Clostridioides difficile purA, Adenylosuccinate synthetase

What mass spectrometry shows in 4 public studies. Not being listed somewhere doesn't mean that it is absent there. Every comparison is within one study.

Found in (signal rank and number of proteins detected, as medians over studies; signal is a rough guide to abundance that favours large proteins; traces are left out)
cultured cells | #240 of 1600 (3 studies, 180 to 440)
cultured cells (Clostridioides difficile with Agathobacter rectalis) | #300 of 1700 (1 study)
spores | #260 of 1100 (1 study)

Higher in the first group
Clostridioides difficile 630 grown anaerobically in mGAM medium; co-culture with Agathobacter rectalis vs mono-culture: 1.6x (n=4)